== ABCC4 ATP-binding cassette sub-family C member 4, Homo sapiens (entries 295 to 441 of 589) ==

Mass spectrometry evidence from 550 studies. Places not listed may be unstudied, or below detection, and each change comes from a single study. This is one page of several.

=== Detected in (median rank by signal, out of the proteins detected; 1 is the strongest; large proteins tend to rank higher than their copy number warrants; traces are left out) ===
• embryoid bodies — no. 5200 of 9500 (1 study)
• QBI-293 cells — no. 4500 of 7000 (1 study)
• H460 cells — no. 4300 of 6500 (1 study)
• NCI-H2030 cells — no. 4200 of 6200 (1 study)
• LS1034 cells — no. 4800 of 7900 (1 study)
• AML cells — no. 4400 of 6600 (1 study)
• GP2d cells — no. 4300 of 6200 (1 study)
• 2-cell embryo — no. 4200 of 6100 (1 study)
• Ramos cells — no. 4500 of 6800 (1 study)
• SNU-C5 cells — no. 4900 of 8000 (1 study)
• liver sinusoidal endothelial cells — no. 4500 of 6800 (1 study)
• SNU-C5 cells (Homo sapiens with Escherichia coli) — no. 5200 of 9100 (1 study)
• pancreatic islets — no. 4600 of 6900 (1 study)
• colon organoids — no. 4700 of 7500 (1 study)
• RCC4 cells — no. 4400 of 6300 (1 study)
• fibroblasts (Homo sapiens with human cytomegalovirus) — no. 4500 of 6600 (1 study)
• iPSC-derived dopaminergic neurons — no. 5200 of 8800 (1 study)
• pancreatic neuroendocrine neoplasm — no. 4600 of 7000 (1 study)
• THP-1 cells — no. 4700 of 7100 (1 study)
• Ewing sarcoma cells — no. 4800 of 7300 (1 study)
• SW1463 cells — no. 5300 of 8600 (1 study)
• SK-N-BE(2) cells — no. 5000 of 7600 (1 study)
• HFFF2 cells (Homo sapiens with Human betaherpesvirus 5) — no. 4700 of 6800 (1 study)
• DAOY cells — no. 4800 of 7000 (1 study)
• NCI-H1975 cells — no. 5100 of 7900 (1 study)
• iPSC-derived macrophages — no. 4900 of 7200 (2 studies, 3500 to 6300)
• iPSC-derived neuronal cells — no. 5000 of 7600 (1 study)
• microglia — no. 4900 of 7200 (1 study)
• OCI-Ly1 cells — no. 5200 of 7900 (1 study)
• SK-MEL-2 cells — no. 5300 of 8000 (1 study)
• CD4+ T cells — no. 5200 of 7700 (1 study)
• iPSC-derived cardiomyocytes — no. 5600 of 8600 (2 studies, 3800 to 7300)
• SEM cells — no. 5500 of 8100 (1 study)
• Merkel cell carcinoma xenograft tumor (Homo sapiens with Mus musculus) — no. 6400 of 11000 (1 study)
• prefrontal cortex — no. 5900 of 8500 (1 study)
• mobilized peripheral blood CD34+ cells — no. 5800 of 8300 (1 study)

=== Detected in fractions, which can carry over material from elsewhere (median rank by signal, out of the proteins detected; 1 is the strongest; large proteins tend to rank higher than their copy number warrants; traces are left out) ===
• RS4;11 cells, cell surface — no. 27 of 2600 (1 study)
• EBV B lymphoblastoid cells, cell surface — no. 36 of 2700 (1 study)
• ARH-77 cells, cell surface — no. 40 of 2500 (1 study)
• myeloma cell lines, cell surface — no. 25 of 850 (1 study)
• SUP-B15 cells, cell surface — no. 42 of 2300 (1 study)
• SEM cells, cell surface — no. 56 of 2400 (1 study)
• B-ALL cell lines, cell surface — no. 36 of 750 (1 study)
• HFFF-TERT fibroblasts, cell surface — no. 58 of 1900 (2 studies, 57 to 59)
• HF-TERT fibroblasts, cell surface (Homo sapiens with human cytomegalovirus) — no. 56 of 1700 (1 study)
• BEL-1 cells, cell surface — no. 71 of 2300 (1 study)
• RPMI 8226 cells, cell surface — no. 83 of 2900 (2 studies, 72 to 94)
• L363 cells, cell surface — no. 85 of 3000 (1 study)
• plasma cells, cell surface — no. 94 of 3500 (1 study)
• T128 cells, cell surface — no. 88 of 2800 (1 study)
• KOPN-8 cells, cell surface — no. 86 of 2100 (1 study)
• REH cells, cell surface — no. 92 of 2300 (1 study)
• HaCaT cells, cell surface — no. 72 of 1100 (1 study)
• BJAB cells, cell surface — no. 67 of 940 (1 study)
• TOM-1 cells, cell surface — no. 110 of 2300 (1 study)
• THP-1 cells, cell surface — no. 53 of 540 (1 study)
• AMO-1 cells, cell surface — no. 130 of 2600 (3 studies, 76 to 340)
• pancreatic stellate cells, cell surface — no. 120 of 1800 (1 study)
• lung adenocarcinoma cell lines, membranes — no. 150 of 2200 (1 study)
• trophectoderm stem cells, extracellular vesicles — no. 160 of 2300 (1 study)
• red blood cells, membranes — no. 120 of 1100 (1 study)
• BV-173 cells, cell surface — no. 200 of 2500 (1 study)
• CD14+ monocytes, cell surface — no. 100 of 500 (1 study)
• Ewing sarcoma xenograft tumors, plasma membrane (Homo sapiens with Mus musculus) — no. 200 of 1800 (1 study)
• metastatic melanoma tissue, extracellular vesicles — no. 380 of 6000 (1 study)
• A549 cells, early endosomes (Homo sapiens with Influenza A virus) — no. 460 of 7400 (1 study)
• MIA PaCa-2 cells, cell surface — no. 200 of 1300 (1 study)
• MT-2 cells, extracellular vesicles (Homo sapiens with human T-lymphotropic virus 1) — no. 140 of 570 (1 study)
• SH-SY5Y cells, cell surface — no. 290 of 2300 (1 study)
• K562 cells, lysosomes — no. 380 of 3700 (1 study)
• PANC-1 cells, cell surface — no. 250 of 1400 (1 study)
• A549 cells, late endosomes (Homo sapiens with Influenza A virus) — no. 570 of 7200 (1 study)
• OVCAR-8 cells, cell surface — no. 250 of 1300 (1 study)
• spinal cord, synaptoneurosomes — no. 520 of 5500 (1 study)
• trophectoderm stem cells, cell surface — no. 220 of 1000 (1 study)
• SHEP21N cells, membranes — no. 470 of 3200 (1 study)
• PANC-1 cells, extracellular vesicles — no. 420 of 2500 (1 study)
• MRC-5 cells, membranes — no. 460 of 2800 (1 study)
• K562 cells, lysosomal insoluble fraction — no. 580 of 3600 (1 study)
• MOLM-14 cells, extracellular vesicles — no. 540 of 2800 (1 study)
• NLF cells, plasma membrane — no. 700 of 4300 (1 study)
• HCT116 cells, nucleus — no. 730 of 4700 (1 study)
• SH-SY5Y cells, mitochondria — no. 600 of 3000 (1 study)
• trophectoderm stem cells, nanovesicles — no. 520 of 2100 (1 study)
• PC-3 cells, extracellular vesicles — no. 710 of 3600 (1 study)
• HEK293T cells, REEP5-positive ER membrane vesicles — no. 740 of 3700 (1 study)
• IMR-5 cells, plasma membrane — no. 830 of 4500 (1 study)
• virions (Zaire ebolavirus with Homo sapiens) — no. 760 of 3300 (1 study)
• PC-3 cells, membranes — no. 890 of 4600 (1 study)
• K562 cells, mitochondria — no. 740 of 3100 (1 study)
• HEK293T cells, extracellular vesicles — no. 770 of 3400 (2 studies, 640 to 900)
• HCT116 cells, membranes — no. 840 of 3800 (1 study)
• HEK293T cells, microsomes — no. 1100 of 6400 (1 study)
• virions (Human betaherpesvirus 5 with Homo sapiens) — no. 790 of 2800 (1 study)
• SK-N-BE(2)-C cells, plasma membrane — no. 1100 of 4900 (1 study)
• myoblasts, membranes — no. 860 of 3000 (1 study)
• neuroblastoma xenograft, plasma membrane — no. 1100 of 4400 (1 study)
• HEK293 cells, mitochondria — no. 1200 of 5200 (4 studies, 770 to 1900)
• white matter, extracellular vesicles — no. 1000 of 3500 (1 study)
• NB-EBC1 cells, plasma membrane — no. 1200 of 5000 (1 study)
• SH-SY5Y cells, plasma membrane — no. 1300 of 4600 (1 study)
• SK-N-AS cells, plasma membrane — no. 1200 of 4400 (1 study)
• NGP cells, plasma membrane — no. 1400 of 5500 (1 study)
• LAPC-4 cells, extracellular vesicles — no. 1500 of 5600 (1 study)
• glioblastoma cells, mitochondria-associated membranes — no. 1700 of 7500 (1 study)
• fibroblasts, nucleus — no. 1900 of 6600 (1 study)
• fibroblasts, organelles (Homo sapiens with Murine respirovirus) — no. 1900 of 6700 (1 study)
• fibroblasts, nucleus (Homo sapiens with Murine respirovirus) — no. 1900 of 6600 (1 study)
• fibroblasts, organelles — no. 1900 of 6700 (1 study)

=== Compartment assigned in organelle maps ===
• plasma membrane — MRC-5 cells, fibroblasts, HFFF2 cells, U2OS cells, HCC827 cells, U251 cells, HEK293 cells

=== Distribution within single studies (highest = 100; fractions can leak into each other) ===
• biliary tract cancer cell lines 100, kidney cancer cell lines 72, liver cancer cell lines 33, endometrium cancer cell lines 33, down to breast cancer cell lines 17
• hCMEC/D3 cells plasma membrane 100, HBMEC/ciB cells plasma membrane 60, hCMEC/D3 cells crude membranes 46, HBMEC/ciB cells crude membranes 25
• BT-549 cells 100, HCC1569 cells 71, MCF7 cells 29, HCC1937 cells 28, down to HCC1187 cells 18
• MDA-MB-157 cells 100, CAL-51 cells 73, SUM149PT cells 71, HCC1143 cells 61, down to T47D cells 23
• BT-549 cells 100, SUM185PE cells 69, MDA-MB-231 cells 65, MDA-MB-468 cells 53, down to HCC2157 cells 26
• hepatic stellate cells 100, liver sinusoidal endothelial cells 10, hepatocytes 3, Kupffer cells 2
• foreskin fibroblasts 100, induced pluripotent stem cells 32, embryoid bodies 29
• HT-29 cells 100, RKO cells 93, induced pluripotent stem cells 30
• foreskin fibroblasts 100, embryoid bodies 70, embryonic stem cells 57
• EBV B lymphoblastoid cells cell surface 100, RS4;11 cells cell surface 81, SUP-B15 cells cell surface 72, SEM cells cell surface 67, down to BV-173 cells cell surface 14
• SET-2 cells 100, HEL92.1.7 cells 62, ME-1 cells 47, HL-60 cells 45, down to PL-21 cells 2
• SH-4 cells 100, A375 cells 56, G-361 cells 46, SK-MEL-1 cells 40, down to RPMI-7951 cells 19
• CCRF-SB cells 100, MN-60 cells 88, COG-LL-356h cells 86, 697 cells 79, down to DND-41 cells 15
• COR-L24 cells 100, SU.86.86 cells 50, KYSE-270 cells 31, TT cells 1
• Caco-2 cells membranes 100
• fractions of trophectoderm stem cells: extracellular vesicles 100, nanovesicles 20, whole 9
• SK-N-AS cells 100, HEK293T cells 68, CAL-33 cells 39, Jurkat cells 30
• SNU-387 cells 100, HLF cells 63, PLC/PRF/5 cells 62, PH5CH hepatocytes 30, down to Hep3B cells 12
• PANC-1 cells 100, SW1990 cells 49, MIA PaCa-2 cells 46, Panc 10.05 cells 12, down to HPAC cells 1
• LNCaP cells 100, A549 cells 55, RKO cells 14, K562 cells 14, down to MCF7 cells 10
• SNU-387 cells 100, HLF cells 62, PLC/PRF/5 cells 62, PH5CH cells 30, down to Hep3B cells 12
• GIN31 cells 100, astrocytes 60, GIN8 cells 59, GIN28 cells 32
• SK-OV-3 cells 100, OVSAHO cells 99, IGROV1 cells 47, JHOC-5 cells 46, down to CaOV3 cells 9
• fractions of neural stem cells: nucleus 100, whole 54, cytosol 29
• fractions of HEK293T cells: REEP5-positive ER membrane vesicles 100, microsomes 76, whole 37
• fractions of MDA-MB-231 cells: large extracellular vesicles 100, motile vesicles 62, blebbisomes 61, small extracellular vesicles 30

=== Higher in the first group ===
• osteogenic induction for 14 days vs growth medium (day 0), mock control cells, in human ASC/TERT1 adipose-derived mesenchymal stem cells carrying an empty vector: 1.6× (n=3)
• EBV infection (4 days) vs uninfected, in primary B cells isolated from human peripheral blood and cultured: 1.3× (n=3)
• EBV infection (7 days) vs uninfected, in primary B cells isolated from human peripheral blood and cultured: 1.4× (n=3)
• EBV infection (14 days) vs uninfected, in primary B cells isolated from human peripheral blood and cultured: 1.8× (n=3)
• EBV infection (28 days) vs uninfected, in primary B cells isolated from human peripheral blood and cultured: 2.4× (n=3)
• c9+FTLD-TDP vs healthy control, in brain tissue from human donors: 1.9× (n=10)
• FBL knockdown vs scrambled control, 96 h, in cultured human cells: 1.3× (n=3)
• embryoid body differentiation vs undifferentiated stem cells, in embryoid bodies differentiated from human HS980 embryonic stem cells vs human HS980 embryonic stem cells: 1.3× (n=3)
• gefitinib-resistant HCC827/GR vs parental HCC827, in human HCC827 lung adenocarcinoma cells: 1.8× (n=3)
• MRPS27 knockout vs wild type, in human HEK293 cells: 1.7× (n=4)
• MG132 vs DMSO in complete medium, in human HEK293T cells: 3.1× (n=4)